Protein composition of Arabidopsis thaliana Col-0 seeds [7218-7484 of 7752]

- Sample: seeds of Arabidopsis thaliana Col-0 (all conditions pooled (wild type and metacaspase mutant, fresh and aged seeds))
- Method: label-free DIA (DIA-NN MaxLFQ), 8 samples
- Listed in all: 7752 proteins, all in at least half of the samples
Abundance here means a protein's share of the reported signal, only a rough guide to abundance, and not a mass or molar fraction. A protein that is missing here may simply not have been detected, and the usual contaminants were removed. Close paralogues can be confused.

7218. Auxin transporter protein 1 (AUX1) — 2.1 ppm, found in 7 of 8
7219. glucose-6-phosphate 1-epimerase (At4g23730) — 2.1 ppm
7220. UDP-Glycosyltransferase superfamily protein (At1g75420) — 2.1 ppm
7221. Mediator of RNA polymerase II transcription subunit 17 (MED17) — 2.1 ppm
7222. Katanin p60 ATPase-containing subunit A1 (AAA1) — 2.1 ppm, found in 6 of 8
7223. F7A19.14 protein (F7A19.14) — 2.1 ppm
7224. Probable pterin-4-alpha-carbinolamine dehydratase, chloroplastic (ATP1) — 2.1 ppm, found in 7 of 8
7225. Hydroxyproline-rich glycoprotein family protein (At1g14710) — 2.1 ppm, found in 7 of 8
7226. CTP synthase (CTPS1) — 2.1 ppm
7227. Aspartic proteinase NANA, chloroplast (NANA) — 2.1 ppm, found in 6 of 8
7228. At2g41950/T6D20.26 (At2g41950) — 2.1 ppm, found in 6 of 8
7229. Shaggy-related protein kinase eta (ASK7) — 2.1 ppm, found in 7 of 8
7230. Putative ion channel POLLUX-like 1 (At5g02940) — 2.1 ppm, found in 7 of 8
7231. Long-chain-alcohol oxidase FAO4A (FAO4A) — 2.1 ppm
7232. AT5g17440/K3M16_10 (LUC7B) — 2.1 ppm, found in 7 of 8
7233. P-loop containing nucleoside triphosphate hydrolases superfamily protein (At2g15730) — 2.1 ppm
7234. HIT zinc finger and PAPA-1-like domain-containing protein (At1g56460) — 2.1 ppm, found in 7 of 8
7235. Histone deacetylase HDT4 (HDT4) — 2.1 ppm
7236. At3g50880 (F18B3.160) — 2.1 ppm, found in 6 of 8
7237. RING/FYVE/PHD zinc finger superfamily protein (At1g50620) — 2.1 ppm
7238. Transcriptional activator (DUF662) (At5g03660) — 2.1 ppm, found in 6 of 8
7239. Scarecrow-like protein 1 (SCL1) — 2.1 ppm
7240. Beta-1,4-xylosyltransferase IRX14 (IRX14) — 2.1 ppm, found in 7 of 8
7241. NAC domain-containing protein 55 (NAC055) — 2.1 ppm, found in 7 of 8
7242. Protein OBERON 2 (OBE2) — 2.1 ppm
7243. Probable metal-nicotianamine transporter YSL8 (YSL8) — 2.1 ppm, found in 7 of 8
7244. Large ribosomal subunit protein uL13x (RPL13AC) — 2.1 ppm, found in 6 of 8
7245. Phospholipid-transporting ATPase 1 (ALA1) — 2.1 ppm
7246. Large ribosomal subunit protein uL30m (MCO15.9) — 2.1 ppm, found in 6 of 8
7247. UBP1-associated proteins 1A (UBA1A) — 2.1 ppm
7248. At1g17330 (At1g17330) — 2.1 ppm, found in 6 of 8
7249. tRNA-dihydrouridine(47) synthase [NAD(P)(+)]-like (At4g38890) — 2.1 ppm
7250. UV-stimulated scaffold protein A homolog (At3g61800) — 2.1 ppm, found in 7 of 8
7251. NEP-interacting protein 1 (NIP1) — 2.1 ppm, found in 7 of 8
7252. Alpha/beta-Hydrolases superfamily protein (T2J13.110) — 2 ppm, found in 7 of 8
7253. Methylesterase 9 (MES9) — 2 ppm
7254. Alpha-dioxygenase 2 (DOX2) — 2 ppm
7255. LOW protein: zinc finger CCCH domain protein (MYN8.5) — 2 ppm
7256. Lysine histidine transporter-like 6 (At1g25530) — 2 ppm
7257. Probable aminotransferase TAT2 (At5g53970) — 2 ppm
7258. Fasciclin-like arabinogalactan protein 18 (FLA18) — 2 ppm
7259. At5g27990 (At5g27990) — 2 ppm
7260. Guanine nucleotide-binding protein alpha-1 subunit (GPA1) — 2 ppm
7261. AT3G11560 protein (At3g11560) — 2 ppm, found in 7 of 8
7262. Abscisic acid receptor PYL11 (PYL11) — 2 ppm, found in 4 of 8
7263. Aspartic proteinase 39 (A39) — 2 ppm
7264. Probable serine/threonine-protein phosphatase 2A regulatory subunit B'' subunit TON2 (TON2) — 2 ppm, found in 7 of 8
7265. Alpha/beta-Hydrolases superfamily protein (At2g44970) — 2 ppm, found in 7 of 8
7266. At1g78070/F28K19_28 (At1g78070) — 2 ppm, found in 7 of 8
7267. Import inner membrane translocase subunit (ATTIM21L-1) — 2 ppm
7268. Chromatin-remodeling ATPase INO80 (INO80) — 2 ppm
7269. UDP-glycosyltransferase 76C2 (UGT76C2) — 2 ppm
7270. Intracellular protein transport protein USO1-like protein (At1g64180) — 2 ppm, found in 7 of 8
7271. 2-oxoglutarate (2OG) and Fe(II)-dependent oxygenase superfamily protein (MJM18.3) — 2 ppm
7272. AT4g23680/F9D16_150 (At4g23680) — 2 ppm, found in 4 of 8
7273. Core-2/I-branching beta-1,6-N-acetylglucosaminyltransferase family protein (At1g11940) — 2 ppm
7274. Glutathione S-transferase U12 (GSTU12) — 2 ppm, found in 4 of 8
7275. At1g09850 (XBCP3) — 2 ppm, found in 4 of 8
7276. Endoglucanase 8 (CEL1) — 2 ppm, found in 6 of 8
7277. Zinc finger CCCH domain-containing protein 37 (HUA1) — 2 ppm
7278. Small RNA degrading nuclease 3 (SDN3) — 2 ppm, found in 7 of 8
7279. Gibberellin-regulated protein 1 (GASA1) — 2 ppm, found in 6 of 8
7280. Protein DOG1-like 1 (DOGL1) — 2 ppm
7281. Probable xyloglucan endotransglucosylase/hydrolase protein 32 (XTH32) — 2 ppm
7282. Transcription factor GTE7 (GTE7) — 2 ppm, found in 7 of 8
7283. ATP-dependent helicase/nuclease subunit (At3g18510) — 2 ppm, found in 7 of 8
7284. Ribosomal RNA small subunit methyltransferase (DIM1A) — 2 ppm, found in 5 of 8
7285. ATP synthase F1 complex assembly factor (At2g34050) — 2 ppm
7286. Serine/threonine protein phosphatase 2A 55 kDa regulatory subunit B' delta isoform (B'DELTA) — 2 ppm
7287. Transcriptional adapter ADA2b (ADA2B) — 2 ppm
7288. NEP-interacting protein, putative (DUF239) (DL3570C) — 2 ppm, found in 7 of 8
7289. At1g26520 (At1g26520) — 2 ppm
7290. Proline-rich receptor-like protein kinase PERK8 (PERK8) — 1.9 ppm, found in 7 of 8
7291. Probable LRR receptor-like serine/threonine-protein kinase At1g12460 (At1g12460) — 1.9 ppm, found in 7 of 8
7292. Peptidyl-prolyl cis-trans isomerase FKBP16-1, chloroplastic (FKBP16-1) — 1.9 ppm, found in 7 of 8
7293. Chromo domain-containing protein LHP1 (LHP1) — 1.9 ppm, found in 5 of 8
7294. Serine carboxypeptidase 24 (SCPL24) — 1.9 ppm
7295. Protein SPIRRIG (SPI) — 1.9 ppm, found in 7 of 8
7296. E3 ubiquitin-protein ligase COP1 (COP1) — 1.9 ppm, found in 6 of 8
7297. Probable 3-hydroxyisobutyrate dehydrogenase-like 3, mitochondrial (At1g71180) — 1.9 ppm, found in 7 of 8
7298. Branched-chain-amino-acid aminotransferase 6 (BCAT6) — 1.9 ppm, found in 6 of 8
7299. Alpha-mannosidase I MNS4 (MNS4) — 1.9 ppm
7300. Pentatricopeptide repeat-containing protein At5g12100, mitochondrial (At5g12100) — 1.9 ppm
7301. At1g55840/F14J16_2 (At1g55840) — 1.9 ppm, found in 6 of 8
7302. Probable protein phosphatase 2C 5 (At1g09160) — 1.9 ppm, found in 7 of 8
7303. RING/FYVE/PHD-type zinc finger family protein (F7K15_80) — 1.9 ppm
7304. Pentatricopeptide repeat-containing protein At4g01990, mitochondrial (At4g01990) — 1.9 ppm
7305. Exocyst subunit Exo70 family protein (EXO70H7) — 1.9 ppm
7306. RING-finger, DEAD-like helicase, PHD and SNF2 domain-containing protein (At2g40770) — 1.9 ppm, found in 6 of 8
7307. non-specific serine/threonine protein kinase (F28D10_40) — 1.9 ppm
7308. Pentatricopeptide repeat-containing protein At1g74850, chloroplastic (PTAC2) — 1.9 ppm
7309. THO complex subunit 5A (THO5A) — 1.9 ppm
7310. Delta-9 acyl-lipid desaturase 2 (ADS2) — 1.9 ppm, found in 7 of 8
7311. Zinc knuckle (CCHC-type) family protein (At3g62330) — 1.9 ppm, found in 7 of 8
7312. GPI transamidase subunit PIG-U (At1g63110) — 1.9 ppm, found in 7 of 8
7313. polynucleotide adenylyltransferase (TRL) — 1.9 ppm, found in 7 of 8
7314. Protein RRP6-like 1 (RRP6L1) — 1.9 ppm
7315. E3 ubiquitin protein ligase RIE1 (RIE1) — 1.9 ppm, found in 7 of 8
7316. Oligopeptide transporter 3 (OPT3) — 1.9 ppm
7317. Putative UDP-glucuronate:xylan alpha-glucuronosyltransferase 3 (GUX3) — 1.9 ppm, found in 7 of 8
7318. Bnm1 like protein (APPB1) — 1.9 ppm, found in 5 of 8
7319. Transmembrane protein (T5E8_70) — 1.9 ppm
7320. Zinc finger CCCH domain-containing protein 41 (At3g27700) — 1.9 ppm
7321. Ubiquitin-conjugating enzyme E2 variant 1A (UEV1A) — 1.9 ppm
7322. Zinc finger CCCH domain-containing protein 12 (At1g32360) — 1.9 ppm, found in 7 of 8
7323. Probable pectin methylesterase CGR3 (CGR3) — 1.9 ppm
7324. Protein ESMERALDA 1 (ESMD1) — 1.9 ppm, found in 6 of 8
7325. Transcription factor IIIC, subunit 5 (At5g24450) — 1.9 ppm, found in 7 of 8
7326. SPX domain-containing protein 2 (SPX2) — 1.9 ppm, found in 6 of 8
7327. BLOC-1-related complex subunit 5 (At5g66290) — 1.9 ppm
7328. Probable calcium-binding protein CML35 (CML35) — 1.9 ppm, found in 6 of 8
7329. Probable fructokinase-5 (At4g10260) — 1.9 ppm, found in 6 of 8
7330. NAC domain containing protein 50 (NAC050) — 1.8 ppm, found in 6 of 8
7331. Protein BOLA1, chloroplastic (BOLA1) — 1.8 ppm
7332. Actin-related protein 5 (ARP5) — 1.8 ppm
7333. Probable pectate lyase 20 (At5g48900) — 1.8 ppm, found in 7 of 8
7334. Threonyl and alanyl tRNA synthetase second additional domain-containing protein (At3g16565) — 1.8 ppm
7335. Microfibril-associated protein-like (MPI7.7) — 1.8 ppm
7336. Acireductone dioxygenase 1 (ARD1) — 1.8 ppm, found in 4 of 8
7337. Exocyst subunit Exo70 family protein (EXO70E1) — 1.8 ppm, found in 7 of 8
7338. Protein PTST homolog 2, chloroplastic (PTST2) — 1.8 ppm
7339. Alpha carbonic anhydrase 3 (ACA3) — 1.8 ppm, found in 5 of 8
7340. Cyclin-dependent protein kinase-like (At5g50860) — 1.8 ppm, found in 4 of 8
7341. PAN domain-containing protein At5g03700 (At5g03700) — 1.8 ppm, found in 5 of 8
7342. Tetratricopeptide repeat (TPR)-containing protein (At1g17680) — 1.8 ppm
7343. Galactose mutarotase (PEG9) — 1.8 ppm, found in 5 of 8
7344. Digalactosyldiacylglycerol synthase 2, chloroplastic (DGD2) — 1.8 ppm
7345. Stress regulated protein (At5g27290) — 1.8 ppm, found in 6 of 8
7346. Protein PLASTID TRANSCRIPTIONALLY ACTIVE 14 (PTAC14) — 1.8 ppm, found in 6 of 8
7347. Tobamovirus multiplication protein 3 (TOM3) — 1.8 ppm, found in 7 of 8
7348. Putative gamma-glutamylcyclotransferase At3g02910 (At3g02910) — 1.8 ppm, found in 6 of 8
7349. Protein LIKE EARLY STARVATION, chloroplastic (LESV) — 1.8 ppm, found in 7 of 8
7350. Alpha/beta-Hydrolases superfamily protein (At1g66900) — 1.8 ppm, found in 6 of 8
7351. 1-aminocyclopropane-1-carboxylate oxidase homolog 10 (At5g43450) — 1.8 ppm, found in 6 of 8
7352. Chaperone DnaJ-domain superfamily protein (DJC65) — 1.8 ppm
7353. AT3g23700/MYM9_3 (SRRP1) — 1.8 ppm, found in 7 of 8
7354. AT5G58005 protein (At5g58005) — 1.8 ppm, found in 7 of 8
7355. Protein BCCIP homolog (At2g44510) — 1.8 ppm, found in 6 of 8
7356. DExH-box ATP-dependent RNA helicase DExH2 (NIH) — 1.8 ppm, found in 6 of 8
7357. Polynucleotide 5'-hydroxyl-kinase NOL9 (At5g11010) — 1.8 ppm, found in 7 of 8
7358. Probable esterase KAI2 (KAI2) — 1.8 ppm, found in 6 of 8
7359. non-specific serine/threonine protein kinase (At4g23050) — 1.8 ppm, found in 7 of 8
7360. Exonuclease family protein (At2g48100) — 1.8 ppm, found in 6 of 8
7361. Probable protein cornichon homolog 2 (At1g12340/At1g12390) — 1.8 ppm, found in 6 of 8
7362. Protein kinase superfamily protein (At3g62220) — 1.8 ppm, found in 7 of 8
7363. Probable prolyl 4-hydroxylase 12 (P4H12) — 1.8 ppm
7364. At1g61960 (MTERF28) — 1.8 ppm
7365. RING/U-box superfamily protein (At3g47160) — 1.8 ppm
7366. Polyketide cyclase/dehydrase and lipid transport superfamily protein (At5g54170) — 1.8 ppm
7367. DExH-box ATP-dependent RNA helicase DExH15 chloroplastic (ISE2) — 1.8 ppm, found in 6 of 8
7368. Cell division cycle protein 27 homolog B (CDC27B) — 1.7 ppm, found in 6 of 8
7369. Heat shock protein 21, chloroplastic (HSP21) — 1.7 ppm, found in 6 of 8
7370. Endonuclease or glycosyl hydrolase (T17J13.160) — 1.7 ppm
7371. Mitochondrial arginine transporter BAC1 (BAC1) — 1.7 ppm, found in 7 of 8
7372. Syntaxin-43 (SYP43) — 1.7 ppm
7373. Ankyrin repeat family protein (At3g04470) — 1.7 ppm, found in 7 of 8
7374. UDP-glycosyltransferase 86A1 (UGT86A1) — 1.7 ppm, found in 6 of 8
7375. GDSL esterase/lipase At2g03980 (At2g03980) — 1.7 ppm
7376. Hydroxyproline O-galactosyltransferase GALT6 (GALT6) — 1.7 ppm
7377. Protein FATTY ACID EXPORT 7 (FAX7) — 1.7 ppm, found in 6 of 8
7378. Zinc finger protein ZOP1 (ZOP1) — 1.7 ppm, found in 7 of 8
7379. SWIB complex BAF60b domain-containing protein (At3g19080) — 1.7 ppm, found in 6 of 8
7380. Late embryogenesis abundant protein (LEA) family protein (UNE15) — 1.7 ppm, found in 5 of 8
7381. Beta-1,3-galactosyltransferase 7 (B3GALT7) — 1.7 ppm
7382. Protein TORMOZ EMBRYO DEFECTIVE (TOZ) — 1.7 ppm
7383. Probable sugar phosphate/phosphate translocator At4g32390 (At4g32390) — 1.7 ppm
7384. Phenylalanine ammonia-lyase 2 (PAL2) — 1.7 ppm, found in 6 of 8
7385. Uncharacterized protein At5g13310 (T31B5_130) — 1.7 ppm
7386. RNA demethylase ALKBH10B (ALKBH10B) — 1.7 ppm
7387. Chaperone DnaJ-domain superfamily protein (EIP9) — 1.7 ppm, found in 6 of 8
7388. Protein PIGMENT DEFECTIVE 338, chloroplastic (PDE338) — 1.7 ppm, found in 7 of 8
7389. Protein kinase superfamily protein (At5g56890) — 1.7 ppm
7390. Mitochondrial import receptor subunit TOM7-1 (TOM7-1) — 1.7 ppm, found in 6 of 8
7391. Pumilio homolog 4 (APUM4) — 1.7 ppm
7392. Small ribosomal subunit protein uS19y (RPS15C) — 1.7 ppm, found in 5 of 8
7393. Homeobox-DDT domain protein RLT1 (RLT1) — 1.7 ppm
7394. MAPK kinase substrate protein At1g80180 (At1g80180) — 1.7 ppm, found in 6 of 8
7395. H/ACA ribonucleoprotein complex non-core subunit NAF1 (NAF1) — 1.7 ppm, found in 7 of 8
7396. C5orf35 (At5g08270) — 1.7 ppm, found in 6 of 8
7397. At5g11860 (SSP5) — 1.7 ppm, found in 6 of 8
7398. At2g39980/T28M21.14 (At2g39975) — 1.7 ppm, found in 7 of 8
7399. Sugar transport protein 7 (STP7) — 1.7 ppm, found in 7 of 8
7400. Protein DETOXIFICATION 56 (DTX56) — 1.7 ppm
7401. Major facilitator superfamily protein (MBA10.15) — 1.7 ppm, found in 6 of 8
7402. Pentatricopeptide repeat-containing protein At1g12775, mitochondrial (At1g12775) — 1.7 ppm
7403. Translation initiation factor IF3-1, mitochondrial (IF3-1) — 1.7 ppm
7404. 2-oxoglutarate (2OG) and Fe(II)-dependent oxygenase superfamily protein (At3g47190) — 1.7 ppm, found in 6 of 8
7405. At5g13890 (MAC12.15) — 1.6 ppm
7406. Protein BONZAI 3 (BON3) — 1.6 ppm, found in 7 of 8
7407. TRAF-like family protein (At2g25320) — 1.6 ppm
7408. Protein LIGHT-DEPENDENT SHORT HYPOCOTYLS 6 (LSH6) — 1.6 ppm, found in 5 of 8
7409. Probable E3 ubiquitin ligase SUD1 (SUD1) — 1.6 ppm
7410. F-box/FBD/LRR-repeat protein At5g56420 (At5g56420) — 1.6 ppm, found in 6 of 8
7411. Polycomb group protein FERTILIZATION-INDEPENDENT ENDOSPERM (FIE) — 1.6 ppm, found in 6 of 8
7412. Zinc-finger homeodomain protein 8 (ZHD8) — 1.6 ppm, found in 5 of 8
7413. glucan endo-1,3-beta-D-glucosidase (DL4625W) — 1.6 ppm, found in 6 of 8
7414. GDSL esterase/lipase LIP-4 (LIP4) — 1.6 ppm
7415. non-specific serine/threonine protein kinase (At5g01950) — 1.6 ppm, found in 4 of 8
7416. Class I peptide chain release factor (At1g62850) — 1.6 ppm
7417. Probable ubiquitin-conjugating enzyme E2 23 (UBC23) — 1.6 ppm
7418. Lysine-specific demethylase JMJ29 (JMJ29) — 1.6 ppm
7419. Pre-mRNA-processing protein 40C (PRP40C) — 1.6 ppm
7420. Inositol-tetrakisphosphate 1-kinase 3 (ITPK3) — 1.6 ppm, found in 5 of 8
7421. Jacalin-related lectin 10 (JAL10) — 1.6 ppm, found in 6 of 8
7422. Structural maintenance of chromosomes-like protein, putative (DUF3531) (At5g08400) — 1.6 ppm, found in 7 of 8
7423. RPM1-interacting protein 4 (RIN4) — 1.6 ppm
7424. Protein MRG1 (MRG1) — 1.6 ppm
7425. Protein kinase superfamily protein (At1g11390) — 1.6 ppm
7426. COBRA-like protein 2 (COBL2) — 1.6 ppm, found in 7 of 8
7427. 187-kDa microtubule-associated protein AIR9 (AIR9) — 1.6 ppm, found in 6 of 8
7428. At1g51540 (At1g51540) — 1.6 ppm, found in 7 of 8
7429. von willebrand factor A domain protein (AITR5) — 1.6 ppm, found in 6 of 8
7430. GDP-L-fucose synthase 1 (GER1) — 1.6 ppm, found in 6 of 8
7431. Proteinase inhibitor I25, cystatin, conserved region (MHM17.2) — 1.6 ppm, found in 7 of 8
7432. Translocase of chloroplast 120, chloroplastic (TOC120) — 1.6 ppm
7433. At5g50410 (MXI22.13) — 1.6 ppm, found in 7 of 8
7434. Chromatin modification-related protein EAF1 B (EAF1B/EAF1A) — 1.6 ppm, found in 7 of 8
7435. Protein STICHEL-like 3 (At4g18820) — 1.6 ppm, found in 7 of 8
7436. D-aminoacyl-tRNA deacylase (At4g18460) — 1.6 ppm
7437. Flocculation FLO11-like protein (BPP1) — 1.6 ppm
7438. Accelerated cell death 11 (ACD11) — 1.6 ppm, found in 5 of 8
7439. ABC transporter B family member 4 (ABCB4) — 1.6 ppm, found in 5 of 8
7440. Subtilisin-like protease SBT4.15 (SBT4.15) — 1.6 ppm, found in 4 of 8
7441. Anaphase-promoting complex subunit 5 (APC5) — 1.6 ppm
7442. 7-dehydrocholesterol reductase-like protein (F6I1.17) — 1.6 ppm, found in 7 of 8
7443. At2g25560/F13B15.22 (At2g25560) — 1.6 ppm
7444. Elongator complex protein 6 (ELP6) — 1.6 ppm, found in 6 of 8
7445. At4g32290 (At4g32290) — 1.6 ppm
7446. Non-specific lipid-transfer protein 9 (LTP9) — 1.6 ppm, found in 6 of 8
7447. Transducin/WD40 repeat-like superfamily protein (MVP7.5) — 1.5 ppm
7448. Scarecrow-like protein 34 (SCL34) — 1.5 ppm
7449. Cysteine-rich receptor-like protein kinase 43 (CRK43) — 1.5 ppm, found in 7 of 8
7450. Prefoldin chaperone subunit family protein (At1g03760) — 1.5 ppm, found in 5 of 8
7451. ASI1-immunoprecipitated protein 2 (AIPP2) — 1.5 ppm, found in 7 of 8
7452. Nucleotide/nucleic acid binding protein (At4g19610) — 1.5 ppm
7453. WPP domain-interacting protein 1 (WIP1) — 1.5 ppm
7454. Amino acid transporter AVT1C (AVT1C) — 1.5 ppm, found in 7 of 8
7455. WAT1-related protein At4g16620 (At4g16620) — 1.5 ppm
7456. Protein PLASTID TRANSCRIPTIONALLY ACTIVE 10 (PTAC10) — 1.5 ppm
7457. Membralin-like protein At1g60995 (At1g60995) — 1.5 ppm, found in 7 of 8
7458. Phox (PX) domain-containing protein (SNX3) — 1.5 ppm
7459. Protein STICHEL-like 4 (At5g45720) — 1.5 ppm
7460. B-block binding subunit of TFIIIC (At1g17450) — 1.5 ppm, found in 6 of 8
7461. S-adenosyl-L-methionine-dependent methyltransferases superfamily protein (At4g24800) — 1.5 ppm, found in 5 of 8
7462. Mediator of RNA polymerase II transcription subunit 15a (MED15A) — 1.5 ppm
7463. At2g16630 (FOCL1) — 1.5 ppm, found in 6 of 8
7464. Transducin/WD40 repeat-like superfamily protein (At1g19485) — 1.5 ppm, found in 6 of 8
7465. DNA repair protein RAD50 (RAD50) — 1.5 ppm, found in 7 of 8
7466. GDSL esterase/lipase At1g28670 (At1g28670) — 1.5 ppm, found in 6 of 8
7467. Metallothionein-like protein 4B (MT4B) — 1.5 ppm, found in 7 of 8
7468. Patatin (At1g33270) — 1.5 ppm, found in 7 of 8
7469. F3H9.20 protein (At1g28140) — 1.5 ppm
7470. Mitochondrial substrate carrier family protein (At2g46320) — 1.5 ppm, found in 6 of 8
7471. Exocyst complex component SEC10a (SEC10a) — 1.5 ppm
7472. At4g28210 (EMB1923) — 1.5 ppm, found in 6 of 8
7473. Cleft lip and palate associated transmembrane protein-like (At5g08500) — 1.5 ppm
7474. UDP-galactose transporter 1 (UDP-GALT1/GONST5) — 1.5 ppm
7475. Probable polyol transporter 6 (PLT6) — 1.5 ppm, found in 7 of 8
7476. Haloacid dehalogenase-like hydrolase (HAD) superfamily protein (At4g26190) — 1.5 ppm, found in 7 of 8
7477. Phytolongin Phyl1.1 (PHYL1.1) — 1.5 ppm
7478. SelT-like protein (At3g47300) — 1.5 ppm, found in 5 of 8
7479. F23A5.5 (At1g80700) — 1.5 ppm, found in 6 of 8
7480. Metacaspase-9 (AMC9) — 1.5 ppm, found in 4 of 8
7481. ADP-ribosylation factor (ARFB1B) — 1.5 ppm, found in 5 of 8
7482. At2g46000 (At2g46000) — 1.5 ppm, found in 4 of 8
7483. Heat stress transcription factor A-9 (HSFA9) — 1.5 ppm
7484. Zinc finger CCCH domain-containing protein 3 (At1g04990) — 1.5 ppm